# Rattus norvegicus Lrba Lipopolysaccharide-responsive and beige-like anchor protein

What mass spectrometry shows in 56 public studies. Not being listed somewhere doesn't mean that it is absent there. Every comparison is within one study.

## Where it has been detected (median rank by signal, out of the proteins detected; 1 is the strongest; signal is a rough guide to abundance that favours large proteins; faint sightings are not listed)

- neurointermediate lobe of pituitary: no. 330 of 7400 (2 studies, 270 to 390)
- prostate: no. 530 of 3900 (1 study)
- INS-1E cells: no. 1200 of 10000 (1 study)
- heart: no. 880 of 4500 (6 studies, 500 to 3300)
- left atrium: no. 1400 of 5600 (1 study)
- right atrium: no. 1400 of 5700 (1 study)
- INS-1 cells: no. 1300 of 5000 (1 study)
- cerebral cortex: no. 1200 of 3900 (1 study)
- kidney: no. 1600 of 7300 (3 studies, 1100 to 1600)
- cultured neuronal cells: no. 1600 of 6300 (1 study)
- submandibular gland: no. 1500 of 4700 (1 study)
- cortical neurons: no. 1300 of 3300 (2 studies, 900 to 1700)
- atrial cardiomyocytes: no. 1500 of 4400 (1 study)
- spinal cord: no. 1900 of 6700 (2 studies, 650 to 3100)
- nucleus accumbens: no. 1800 of 5900 (2 studies)
- left ventricle: no. 1800 of 5400 (1 study)
- right ventricle: no. 1900 of 5300 (1 study)
- cardiomyocytes: no. 1900 of 5500 (1 study)
- lung: no. 2300 of 7600 (2 studies, 2200 to 2400)
- liver: no. 1800 of 3700 (7 studies, 500 to 2200)
- heart left ventricle: no. 1700 of 3300 (3 studies, 320 to 2200)
- brain: no. 1700 of 3300 (3 studies, 1400 to 2000)
- PC12 cells: no. 1800 of 3700 (2 studies, 1200 to 2500)
- thymus: no. 1900 of 3800 (1 study)
- primary hepatocytes: no. 1500 of 2200 (1 study)
- R28 cells: no. 2100 of 4200 (1 study)
- kidney tubules: no. 2700 of 5900 (1 study)
- medial amygdala: no. 2400 of 4500 (1 study)
- medial prefrontal cortex: no. 2600 of 4500 (1 study)
- hippocampus: no. 3000 of 5600 (5 studies, 350 to 4900)
- neocortex: no. 2300 of 3300 (1 study)
- frontal cortex: no. 3500 of 6700 (1 study)
- testis: no. 3200 of 5600 (1 study)
- primitive heart tube: no. 3600 of 7100 (1 study)
- cerebellum molecular layer: no. 3200 of 5100 (1 study)
- heart primordium: no. 3800 of 7200 (1 study)
- glomerulus: no. 3600 of 6200 (1 study)
- NR8383 cells: no. 4100 of 6000 (1 study)

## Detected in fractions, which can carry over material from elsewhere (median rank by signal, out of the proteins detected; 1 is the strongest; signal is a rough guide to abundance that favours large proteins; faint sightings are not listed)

- INS-1E cells, cytoplasm: no. 750 of 6800 (1 study)
- INS-1E cells, membranes: no. 2000 of 9300 (1 study)

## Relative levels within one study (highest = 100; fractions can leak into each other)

- kidney 100, lung 51, testis 35, skeletal muscle 33
- fractions of INS-1E cells: cytoplasm 100, whole 44, membranes 21, nucleus 7

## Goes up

- membrane-enriched fraction of rat L6 myoblast cell line differentiated into myotubes | 3 days of differentiation vs undifferentiated myoblasts | 1.4× (n=3)
- membrane-enriched fraction of rat L6 myoblast cell line differentiated into myotubes | 7-day myotubes vs undifferentiated myoblasts | 1.5× (n=3)

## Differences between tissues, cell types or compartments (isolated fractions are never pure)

- Rattus norvegicus INS-1E cells | cytoplasm vs total lysate | 1.8× higher (n=3)
- Rattus norvegicus INS-1E cells | membrane fraction vs total lysate | 2.5× lower (n=3)
- Rattus norvegicus INS-1E cells | nucleus vs total lysate | 5.9× lower (n=3)
- Rattus norvegicus | tubules vs glomeruli, after ex vivo perifusion | 2.1× higher (n=3)
- Rattus norvegicus | lung vs kidney | 2.1× lower (n=4)
- Rattus norvegicus | leg muscle vs kidney | 2.6× lower (n=4)
- Rattus norvegicus | testis vs kidney | 2.8× lower (n=4)

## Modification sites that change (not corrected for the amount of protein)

- S831 phosphorylation (F1LZG6): differentiated rat L6 myotubes | DNP vs untreated | quantified only in DNP (n=4)